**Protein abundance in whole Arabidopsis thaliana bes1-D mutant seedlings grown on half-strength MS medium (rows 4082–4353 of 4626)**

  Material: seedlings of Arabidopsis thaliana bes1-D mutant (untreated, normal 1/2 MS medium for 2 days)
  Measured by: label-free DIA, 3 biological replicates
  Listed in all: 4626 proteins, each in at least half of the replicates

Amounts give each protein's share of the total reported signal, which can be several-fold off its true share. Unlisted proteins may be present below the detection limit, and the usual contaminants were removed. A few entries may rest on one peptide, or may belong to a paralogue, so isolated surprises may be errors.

| rank | gene | protein name | abundance (ppm) | found in |
| --- | --- | --- | --- | --- |
| 4082 | CYP71 | Peptidyl-prolyl cis-trans isomerase CYP71 | 3.1 | 2/3 |
| 4083 | CSLD3 | Cellulose synthase-like protein D3 | 3.1 | 3/3 |
| 4084 | At1g21630 | Calcium-binding EF hand family protein | 3.1 | 2/3 |
| 4085 | OTU5 | OVARIAN TUMOR DOMAIN-containing deubiquitinating enzyme 5 | 3.1 | 3/3 |
| 4086 | MED16 | Mediator of RNA polymerase II transcription subunit 16 | 3.1 | 3/3 |
| 4087 | At3g48460 | GDSL esterase/lipase At3g48460 | 3.1 | 2/3 |
| 4088 | RBG4 | Glycine-rich RNA-binding protein 4, mitochondrial | 3.1 | 2/3 |
| 4089 | PMR6 | Probable pectate lyase 13 | 3.1 | 3/3 |
| 4090 | At4g11860 | Uncharacterized protein AT4g11860 | 3.1 | 3/3 |
| 4091 | At5g58410 | E3 ubiquitin-protein ligase listerin | 3.1 | 2/3 |
| 4092 | At2g43110 | At2g43110 | 3.1 | 3/3 |
| 4093 | At5g01390 | J domain-containing protein | 3.1 | 3/3 |
| 4094 | CID3 | Polyadenylate-binding protein-interacting protein 3 | 3.1 | 3/3 |
| 4095 | SIS8 | Probable serine/threonine-protein kinase SIS8 | 3.1 | 3/3 |
| 4096 | KELP | RNA polymerase II transcriptional coactivator KELP | 3.1 | 3/3 |
| 4097 | UBP14 | Ubiquitin carboxyl-terminal hydrolase 14 | 3.1 | 3/3 |
| 4098 | ML3 | MD-2-related lipid-recognition protein 3 | 3 | 3/3 |
| 4099 | SMC3 | Structural maintenance of chromosomes protein 3 | 3 | 2/3 |
| 4100 | At1g04900 | Protein arginine methyltransferase NDUFAF7 | 3 | 2/3 |
| 4101 | NOP2B | 26S rRNA (cytosine-C(5))-methyltransferase NOP2B | 3 | 2/3 |
| 4102 | At5g16040 | At5g16040 | 3 | 2/3 |
| 4103 | TRZ3 | tRNase Z TRZ3, mitochondrial | 3 | 2/3 |
| 4104 | VCR | Varicose-related protein | 3 | 2/3 |
| 4105 | At5g06220 | Uncharacterized protein At5g06220 | 3 | 3/3 |
| 4106 | CBSCBS2 | SNF1-related protein kinase regulatory subunit gamma-1-like | 3 | 3/3 |
| 4107 | IPK2b | Inositol polyphosphate multikinase beta | 3 | 2/3 |
| 4108 | NIFU5 | NifU-like protein 5, mitochondrial | 3 | 3/3 |
| 4109 | MOCS2 | Molybdopterin synthase catalytic subunit | 3 | 3/3 |
| 4110 | EAAC | Probable envelope ADP,ATP carrier protein, chloroplastic | 3 | 3/3 |
| 4111 | At1g24240 | At1g24240/F3I6_17 | 3 | 2/3 |
| 4112 | XBAT35 | Putative E3 ubiquitin-protein ligase XBAT35 | 3 | 3/3 |
| 4113 | At3g57050 | Cystathionine beta-lyase, chloroplastic | 3 | 3/3 |
| 4114 | ELP4 | Elongator complex protein 4 | 3 | 3/3 |
| 4115 | ARGAH1 | Arginase 1, mitochondrial | 3 | 2/3 |
| 4116 | At3g19000 | 2-oxoglutarate (2OG) and Fe(II)-dependent oxygenase superfamily protein | 3 | 2/3 |
| 4117 | AAE7 | Acetate/butyrate--CoA ligase AAE7, peroxisomal | 3 | 3/3 |
| 4118 | SAT3 | Serine acetyltransferase 3, mitochondrial | 2.9 | 2/3 |
| 4119 | At3g07090 | AT3G07090 protein | 2.9 | 2/3 |
| 4120 | BGAL3 | Beta-galactosidase 3 | 2.9 | 2/3 |
| 4121 | TTM1 | Inorganic pyrophosphatase TTM1 | 2.9 | 3/3 |
| 4122 | BRI1 | Protein BRASSINOSTEROID INSENSITIVE 1 | 2.9 | 3/3 |
| 4123 | ASP4 | Aspartate aminotransferase, cytoplasmic isozyme 2 | 2.9 | 3/3 |
| 4124 | SAT5 | Serine acetyltransferase 5 | 2.9 | 3/3 |
| 4125 | At3g50790 | Putative LEA protein | 2.9 | 2/3 |
| 4126 | STP1 | Sugar transport protein 1 | 2.9 | 3/3 |
| 4127 | KCS8 | 3-ketoacyl-CoA synthase 8 | 2.9 | 2/3 |
| 4128 | OTU4 | OVARIAN TUMOR DOMAIN-containing deubiquitinating enzyme 4 | 2.9 | 2/3 |
| 4129 | EXO70B1 | Exocyst complex component EXO70B1 | 2.9 | 3/3 |
| 4130 | At3g61260 | Uncharacterized protein At3g61260 | 2.9 | 3/3 |
| 4131 | GAUT1 | Polygalacturonate 4-alpha-galacturonosyltransferase | 2.9 | 2/3 |
| 4132 | At1g25520 | GDT1-like protein 4 | 2.9 | 2/3 |
| 4133 | AT4G17420.1 |  | 2.9 | 3/3 |
| 4134 | GCP3 | Gamma-tubulin complex component 3 | 2.9 | 3/3 |
| 4135 | CYP65 | Peptidyl-prolyl cis-trans isomerase CYP65 | 2.9 | 3/3 |
| 4136 | INVB | Probable alkaline/neutral invertase B | 2.9 | 3/3 |
| 4137 | HSP70-8 | Heat shock 70 kDa protein 8 | 2.9 | 2/3 |
| 4138 | RABA1A | Ras-related protein RABA1a | 2.9 | 2/3 |
| 4139 | HCAR | 7-hydroxymethyl chlorophyll a reductase, chloroplastic | 2.9 | 2/3 |
| 4140 | MCTP6 | Multiple C2 domain and transmembrane region protein 6 | 2.8 | 3/3 |
| 4141 | RH55 | DEAD-box ATP-dependent RNA helicase 55 | 2.8 | 2/3 |
| 4142 | At4g25680 | PPPDE domain-containing protein | 2.8 | 3/3 |
| 4143 | NCER2 | Neutral ceramidase 2 | 2.8 | 3/3 |
| 4144 | At4g04940 | Transducin family protein / WD-40 repeat family protein | 2.8 | 3/3 |
| 4145 | NRPA2 | DNA-directed RNA polymerase I subunit 2 | 2.8 | 2/3 |
| 4146 | At1g21080 | At1g21080/T22I11_9 | 2.8 | 3/3 |
| 4147 | RPS9C | Small ribosomal subunit protein uS4y | 2.8 | 2/3 |
| 4148 | HINT4 | Bifunctional adenosine 5'-phosphosulfate phosphorylase/adenylylsulfatase HINT4 | 2.8 | 3/3 |
| 4149 | At3g45740 | Hydrolase family protein / HAD-superfamily protein | 2.8 | 3/3 |
| 4150 | At1g69523 | At1g69520/F10D13_17 | 2.8 | 2/3 |
| 4151 | VAD1 | Protein VASCULAR ASSOCIATED DEATH 1, chloroplastic | 2.8 | 3/3 |
| 4152 | PER21 | Peroxidase 21 | 2.8 | 2/3 |
| 4153 | At5g11580 | Regulator of chromosome condensation (RCC1) family protein | 2.8 | 3/3 |
| 4154 | CLC2 | Clathrin light chain 2 | 2.8 | 2/3 |
| 4155 | LIG1 | DNA ligase 1 | 2.8 | 3/3 |
| 4156 | At3g22980 | Elongation factor-like 1 | 2.8 | 2/3 |
| 4157 | At3g49320 | Metal-dependent protein hydrolase | 2.8 | 3/3 |
| 4158 | PTC52 | Protochlorophyllide-dependent translocon component 52, chloroplastic | 2.8 | 3/3 |
| 4159 | At5g42320 | Zn-dependent exopeptidases superfamily protein | 2.8 | 2/3 |
| 4160 | CM1 | Chorismate mutase 1, chloroplastic | 2.8 | 3/3 |
| 4161 | PDV2 | Plastid division protein PDV2 | 2.8 | 2/3 |
| 4162 | At1g18440 | Peptidyl-tRNA hydrolase, chloroplastic | 2.8 | 3/3 |
| 4163 | At1g25420 | Uncharacterized protein At1g25420 | 2.8 | 3/3 |
| 4164 | AHL1 | AT-hook motif nuclear-localized protein 1 | 2.8 | 2/3 |
| 4165 | At5g48900 | Probable pectate lyase 20 | 2.8 | 2/3 |
| 4166 | At1g13820 | Alpha/beta-Hydrolases superfamily protein | 2.8 | 3/3 |
| 4167 | At4g17260 | L-lactate dehydrogenase | 2.8 | 3/3 |
| 4168 | AT5G54100.1 |  | 2.8 | 3/3 |
| 4169 | THO5B | THO complex subunit 5B | 2.8 | 3/3 |
| 4170 | MCCB | Methylcrotonoyl-CoA carboxylase beta chain, mitochondrial | 2.8 | 2/3 |
| 4171 | At4g36440 | G-protein coupled receptor | 2.8 | 2/3 |
| 4172 | AT5G64420.1 |  | 2.7 | 3/3 |
| 4173 | HSP70-16 | Heat shock 70 kDa protein 16 | 2.7 | 3/3 |
| 4174 | At2g38000 | Chaperone protein dnaJ-like protein | 2.7 | 2/3 |
| 4175 | KIN7K | Kinesin-like protein KIN-7K, chloroplastic | 2.7 | 2/3 |
| 4176 | CYP79F2 | Hexahomomethionine N-hydroxylase | 2.7 | 2/3 |
| 4177 | At1g53120 | RNA-binding S4 domain-containing protein | 2.7 | 3/3 |
| 4178 | ABCG37 | ABC transporter G family member 37 | 2.7 | 3/3 |
| 4179 | HOS1 | E3 ubiquitin-protein ligase HOS1 | 2.7 | 3/3 |
| 4180 | PME34 | Probable pectinesterase/pectinesterase inhibitor 34 | 2.7 | 2/3 |
| 4181 | At3g25840 | Protein kinase like protein | 2.7 | 3/3 |
| 4182 | KIN14B | Kinesin-like protein KIN-14B | 2.7 | 3/3 |
| 4183 | At2g41900 | Zinc finger CCCH domain-containing protein 30 | 2.7 | 3/3 |
| 4184 | At4g13150 | Transmembrane protein | 2.7 | 2/3 |
| 4185 | At3g03060 | AAA+ ATPase domain-containing protein | 2.7 | 3/3 |
| 4186 | At5g65490 | Protein ecdysoneless homolog | 2.7 | 2/3 |
| 4187 | PUMY | Pseudouridine-5'-phosphate glycosidase | 2.7 | 3/3 |
| 4188 | PUX2 | Plant UBX domain-containing protein 2 | 2.7 | 3/3 |
| 4189 | APY5 | Probable apyrase 5 | 2.7 | 2/3 |
| 4190 | At2g35800 | EF-hand domain-containing protein | 2.7 | 3/3 |
| 4191 | GRIP | Protein GRIP | 2.7 | 2/3 |
| 4192 | CML27 | Probable calcium-binding protein CML27 | 2.7 | 3/3 |
| 4193 | HAG3 | Elongator complex protein 3 | 2.7 | 3/3 |
| 4194 | BRM | ATP-dependent helicase BRM | 2.7 | 2/3 |
| 4195 | PDLP5 | Plasmodesmata-located protein 5 | 2.7 | 3/3 |
| 4196 | APT1 | Adenine phosphoribosyltransferase 1, chloroplastic | 2.7 | 3/3 |
| 4197 | At4g04670 | tRNA wybutosine-synthesizing protein 2/3/4 | 2.6 | 2/3 |
| 4198 | TFIIB1 | Transcription initiation factor IIB-1 | 2.6 | 2/3 |
| 4199 | NUP160 | Nuclear pore complex protein NUP160 | 2.6 | 2/3 |
| 4200 | At3g62110 | AT3g62110 | 2.6 | 3/3 |
| 4201 | At4g37090 | Uncharacterized protein | 2.6 | 2/3 |
| 4202 | At1g30300 | (thale cress) hypothetical protein | 2.6 | 2/3 |
| 4203 | ABCD1 | ABC transporter D family member 1 | 2.6 | 2/3 |
| 4204 | At5g55860 | WEB family protein At5g55860 | 2.6 | 3/3 |
| 4205 | RTNLB3 | Reticulon-like protein B3 | 2.6 | 3/3 |
| 4206 | BSK6 | Serine/threonine-protein kinase BSK6 | 2.6 | 2/3 |
| 4207 | CLPS3 | Protein CLP1 homolog | 2.6 | 3/3 |
| 4208 | DEGP9 | Protease Do-like 9 | 2.6 | 3/3 |
| 4209 | At4g21105 | Cytochrome-c oxidase/ electron carrier | 2.6 | 3/3 |
| 4210 | At4g37560 | Acetamidase/Formamidase family protein | 2.6 | 3/3 |
| 4211 | At5g14450 | GDSL esterase/lipase At5g14450 | 2.6 | 3/3 |
| 4212 | THO2 | THO complex subunit 2 | 2.6 | 3/3 |
| 4213 | At2g45630 | Putative glycerate dehydrogenase | 2.6 | 3/3 |
| 4214 | At1g71070 | At1g71070/F23N20_6 | 2.6 | 2/3 |
| 4215 | At4g31140 | Glucan endo-1,3-beta-glucosidase 5 | 2.6 | 2/3 |
| 4216 | At1g36280 | Adenylosuccinate lyase | 2.6 | 3/3 |
| 4217 | PDIL5-1 | Protein disulfide-isomerase 5-1 | 2.6 | 3/3 |
| 4218 | CKA2 | Casein kinase II subunit alpha-2 | 2.5 | 3/3 |
| 4219 | At4g15640 | Adenylyl cyclase | 2.5 | 3/3 |
| 4220 | SUN1 | SUN domain-containing protein 1 | 2.5 | 3/3 |
| 4221 | At4g11060 | Single-stranded DNA-binding protein, mitochondrial | 2.5 | 3/3 |
| 4222 | SYNC3 | Asparagine--tRNA ligase, cytoplasmic 3 | 2.5 | 3/3 |
| 4223 | RH24 | DEAD-box ATP-dependent RNA helicase 24 | 2.5 | 2/3 |
| 4224 | WEB1 | Protein WEAK CHLOROPLAST MOVEMENT UNDER BLUE LIGHT 1 | 2.5 | 3/3 |
| 4225 | AT1G28530.1 |  | 2.5 | 3/3 |
| 4226 | NUG2 | Nuclear/nucleolar GTPase 2 | 2.5 | 3/3 |
| 4227 | At3g12370 | Large ribosomal subunit protein uL10c | 2.5 | 3/3 |
| 4228 | ATG6 | Beclin-1-like protein | 2.5 | 2/3 |
| 4229 | At4g21660 | Spliceosome associated protein-like | 2.5 | 2/3 |
| 4230 | ACA10 | Calcium-transporting ATPase 10, plasma membrane-type | 2.5 | 2/3 |
| 4231 | SKIP | SNW/SKI-interacting protein | 2.5 | 2/3 |
| 4232 | AT3G15690.1 |  | 2.5 | 2/3 |
| 4233 | AT1G34220.2 |  | 2.5 | 3/3 |
| 4234 | CYP71B5 | Cytochrome P450 71B5 | 2.5 | 3/3 |
| 4235 | At4g16800 | Probable enoyl-CoA hydratase 2, mitochondrial | 2.5 | 3/3 |
| 4236 | PRA1B4 | PRA1 family protein B4 | 2.5 | 3/3 |
| 4237 | At1g67900 | BTB/POZ domain-containing protein At1g67900 | 2.5 | 2/3 |
| 4238 | RTNLB8 | Reticulon-like protein B8 | 2.5 | 2/3 |
| 4239 | MO2 | Monooxygenase 2 | 2.5 | 3/3 |
| 4240 | LFR | Armadillo repeat-containing protein LFR | 2.4 | 2/3 |
| 4241 | At5g05570 | V-SNARE coiled-coil homology domain-containing protein | 2.4 | 3/3 |
| 4242 | At3g04830 | ER membrane protein complex subunit 2 | 2.4 | 2/3 |
| 4243 | CNX2 | GTP 3',8-cyclase, mitochondrial | 2.4 | 2/3 |
| 4244 | LPR2 | Multicopper oxidase LPR2 | 2.4 | 2/3 |
| 4245 | DAPB3 | Dihydrodipicolinate reductase-like protein CRR1, chloroplastic | 2.4 | 2/3 |
| 4246 | At1g72230 | (thale cress) hypothetical protein | 2.4 | 2/3 |
| 4247 | EML1 | Protein EMSY-LIKE 1 | 2.4 | 3/3 |
| 4248 | VPS41 | Vacuolar protein sorting-associated protein 41 homolog | 2.4 | 3/3 |
| 4249 | At5g35180 | ENHANCED DISEASE RESISTANCE protein (DUF1336) | 2.4 | 2/3 |
| 4250 | At3g02060 | ATP-dependent DNA helicase At3g02060, chloroplastic | 2.4 | 2/3 |
| 4251 | TYW1 | S-adenosyl-L-methionine-dependent tRNA 4-demethylwyosine synthase | 2.4 | 3/3 |
| 4252 | CLPX2 | CLP protease regulatory subunit CLPX2, mitochondrial | 2.4 | 2/3 |
| 4253 | CYP71B2 | Cytochrome P450 71B2 | 2.4 | 2/3 |
| 4254 | At5g24260 | At5g24260 | 2.4 | 2/3 |
| 4255 | PWP2 | Periodic tryptophan protein 2 | 2.4 | 2/3 |
| 4256 | At3g05100 | Methyltransferase type 12 domain-containing protein | 2.4 | 3/3 |
| 4257 | AT3G56630.1 |  | 2.4 | 2/3 |
| 4258 | SOT12 | Cytosolic sulfotransferase 12 | 2.4 | 3/3 |
| 4259 | CYCLASE1 | Cyclase-like protein 1 | 2.4 | 3/3 |
| 4260 | SUN2 | SUN domain-containing protein 2 | 2.4 | 3/3 |
| 4261 | At3g12590 | Uncharacterized protein | 2.4 | 2/3 |
| 4262 | At1g48090 | Calcium-dependent lipid-binding family protein | 2.4 | 2/3 |
| 4263 | KO | Ent-kaurene oxidase, chloroplastic | 2.4 | 2/3 |
| 4264 | At3g10530 | BING4 C-terminal domain-containing protein | 2.4 | 2/3 |
| 4265 | At1g23440 | (thale cress) hypothetical protein | 2.4 | 3/3 |
| 4266 | At1g04850 | UBA domain-containing protein | 2.4 | 3/3 |
| 4267 | At3g09210 | (thale cress) hypothetical protein | 2.3 | 3/3 |
| 4268 | CPSF100 | Cleavage and polyadenylation specificity factor subunit 2 | 2.3 | 2/3 |
| 4269 | At4g26370 | Antitermination NusB domain-containing protein | 2.3 | 2/3 |
| 4270 | PANK1 | Pantothenate kinase 1 | 2.3 | 2/3 |
| 4271 | URH2 | Probable uridine nucleosidase 2 | 2.3 | 3/3 |
| 4272 | PAP18 | Purple acid phosphatase 18 | 2.3 | 3/3 |
| 4273 | BI-1 | Bax inhibitor 1 | 2.3 | 2/3 |
| 4274 | At1g22280 | Probable protein phosphatase 2C 9 | 2.3 | 3/3 |
| 4275 | LESV | Protein LIKE EARLY STARVATION, chloroplastic | 2.3 | 2/3 |
| 4276 | SYP21 | Syntaxin-21 | 2.3 | 3/3 |
| 4277 | At5g06110 | Cell division related protein-like | 2.3 | 3/3 |
| 4278 | AT5G05480.1 |  | 2.3 | 3/3 |
| 4279 | At1g50140 | P-loop containing nucleoside triphosphate hydrolases superfamily protein | 2.3 | 2/3 |
| 4280 | SRF7 | Protein STRUBBELIG-RECEPTOR FAMILY 7 | 2.3 | 3/3 |
| 4281 | ABC4 | 2-carboxy-1,4-naphthoquinone phytyltransferase, chloroplastic | 2.3 | 2/3 |
| 4282 | At2g43180 | Phosphoenolpyruvate carboxylase family protein | 2.3 | 3/3 |
| 4283 | QCR6-1 | Cytochrome b-c1 complex subunit 6-1, mitochondrial | 2.3 | 2/3 |
| 4284 | RLF | Cytochrome b5 domain-containing protein RLF | 2.2 | 3/3 |
| 4285 | At3g21540 | Putative WD-repeat protein | 2.2 | 2/3 |
| 4286 | AUG1 | AUGMIN subunit 1 | 2.2 | 3/3 |
| 4287 | CRK17 | Cysteine-rich receptor-like protein kinase 17 | 2.2 | 3/3 |
| 4288 | HGO | Homogentisate 1,2-dioxygenase | 2.2 | 2/3 |
| 4289 | SEC24C | Protein transport protein SEC24 C | 2.2 | 3/3 |
| 4290 | At2g39630 | Nucleotide-diphospho-sugar transferases superfamily protein | 2.2 | 3/3 |
| 4291 | IP5P15 | Type II inositol polyphosphate 5-phosphatase 15 | 2.2 | 3/3 |
| 4292 | At3g28670 | At3g28670 | 2.2 | 3/3 |
| 4293 | SE | Serrate RNA effector molecule | 2.2 | 3/3 |
| 4294 | PVA13 | Vesicle-associated protein 1-3 | 2.2 | 3/3 |
| 4295 | MTR4 | DExH-box ATP-dependent RNA helicase DExH9 | 2.2 | 2/3 |
| 4296 | At5g64816 | Uncharacterized protein At5g64816 | 2.2 | 3/3 |
| 4297 | PME17 | Probable pectinesterase/pectinesterase inhibitor 17 | 2.2 | 2/3 |
| 4298 | LDOX | Leucoanthocyanidin dioxygenase | 2.2 | 2/3 |
| 4299 | GRP23 | Pentatricopeptide repeat-containing protein At1g10270 | 2.2 | 3/3 |
| 4300 | RNE | Ribonuclease E/G-like protein, chloroplastic | 2.2 | 2/3 |
| 4301 | At4g28300 | Formin-like protein (DUF1421) | 2.2 | 3/3 |
| 4302 | AT1G74730.1 |  | 2.2 | 3/3 |
| 4303 | At2g01070 | Lung seven transmembrane receptor family protein | 2.2 | 2/3 |
| 4304 | JMJ22 | Arginine-specific demethylase JMJ22 | 2.2 | 2/3 |
| 4305 | SGT1A | Protein SGT1 homolog A | 2.2 | 3/3 |
| 4306 | AT1G80210.1 |  | 2.2 | 3/3 |
| 4307 | P4H7 | Probable prolyl 4-hydroxylase 7 | 2.2 | 2/3 |
| 4308 | ENODL17 | Early nodulin-like protein 17 | 2.2 | 3/3 |
| 4309 | CYP705A5 | Cytochrome P450 705A5 | 2.2 | 2/3 |
| 4310 | PFK6 | ATP-dependent 6-phosphofructokinase 6 | 2.2 | 3/3 |
| 4311 | At2g20280 | Zinc finger CCCH domain-containing protein 21 | 2.2 | 3/3 |
| 4312 | TOPP8 | Serine/threonine-protein phosphatase PP1 isozyme 8 | 2.2 | 3/3 |
| 4313 | At2g18330 | AAA-type ATPase family protein | 2.2 | 3/3 |
| 4314 | At3g28956 | DNA-directed RNA polymerase III subunit RPC9 | 2.2 | 2/3 |
| 4315 | ATP23 | Mitochondrial inner membrane protease ATP23 | 2.1 | 2/3 |
| 4316 | DGP3 | DAR GTPase 3, chloroplastic | 2.1 | 2/3 |
| 4317 | At1g58110 | Basic-leucine zipper (BZIP) transcription factor family protein | 2.1 | 2/3 |
| 4318 | CK1 | Probable choline kinase 1 | 2.1 | 2/3 |
| 4319 | XI-2 | Myosin-6 | 2.1 | 3/3 |
| 4320 | KIN14J | Kinesin-like protein KIN-14J | 2.1 | 2/3 |
| 4321 | DSK2A | Ubiquitin domain-containing protein DSK2a | 2.1 | 2/3 |
| 4322 | ENGASE1 | Cytosolic endo-beta-N-acetylglucosaminidase 1 | 2.1 | 2/3 |
| 4323 | At4g17070 | PPIase cyclophilin-type domain-containing protein | 2.1 | 3/3 |
| 4324 | GSTU14 | Glutathione S-transferase U14 | 2.1 | 2/3 |
| 4325 | RUK | Serine/threonine-protein kinase RUNKEL | 2.1 | 3/3 |
| 4326 | At2g30720 | Uncharacterized protein At2g30720 | 2.1 | 3/3 |
| 4327 | EXA1 | Protein ESSENTIAL FOR POTEXVIRUS ACCUMULATION 1 | 2.1 | 2/3 |
| 4328 | At1g22510 | E3 ubiquitin-protein ligase RNF170 | 2.1 | 3/3 |
| 4329 | AT4G22720.1 |  | 2.1 | 3/3 |
| 4330 | At4g16180 | Uncharacterized protein | 2.1 | 3/3 |
| 4331 | UGT73B4 | UDP-glycosyltransferase 73B4 | 2.1 | 3/3 |
| 4332 | AXR4 | Protein AUXIN RESPONSE 4 | 2.1 | 2/3 |
| 4333 | SPPA | Serine protease SPPA, chloroplastic | 2.1 | 3/3 |
| 4334 | AT5G15802.1 |  | 2.1 | 3/3 |
| 4335 | GB1 | Guanine nucleotide-binding protein subunit beta | 2.1 | 3/3 |
| 4336 | B'ETA | Serine/threonine protein phosphatase 2A 59 kDa regulatory subunit B' eta isoform | 2.1 | 2/3 |
| 4337 | KMS1 | Vacuole membrane protein KMS1 | 2.1 | 2/3 |
| 4338 | At3g14090 | Exocyst subunit Exo70 family protein | 2.1 | 2/3 |
| 4339 | At2g39360 | Probable receptor-like protein kinase At2g39360 | 2.1 | 2/3 |
| 4340 | ALY3 | THO complex subunit 4C | 2.1 | 2/3 |
| 4341 | FH | Frataxin, mitochondrial | 2.1 | 3/3 |
| 4342 | SSU2 | 3-isopropylmalate dehydratase small subunit 2 | 2.1 | 3/3 |
| 4343 | MS3 | 5-methyltetrahydropteroyltriglutamate--homocysteine methyltransferase 3, chloroplastic | 2 | 3/3 |
| 4344 | AT5G42090.1 |  | 2 | 2/3 |
| 4345 | SR30 | Serine/arginine-rich splicing factor SR30 | 2 | 3/3 |
| 4346 | ABCG7 | ABC transporter G family member 7 | 2 | 2/3 |
| 4347 | TOM20-3 | Mitochondrial import receptor subunit TOM20-3 | 2 | 2/3 |
| 4348 | P58IPK | DnaJ protein P58IPK homolog | 2 | 3/3 |
| 4349 | THA8 | Protein THYLAKOID ASSEMBLY 8, chloroplastic | 2 | 3/3 |
| 4350 | GER1 | GDP-L-fucose synthase 1 | 2 | 3/3 |
| 4351 | At2g45260 | Myosin-4 protein (DUF641) | 2 | 2/3 |
| 4352 | At1g71170 | Probable 3-hydroxyisobutyrate dehydrogenase-like 2, mitochondrial | 2 | 2/3 |
| 4353 | UGE2 | UDP-glucose 4-epimerase 2 | 2 | 2/3 |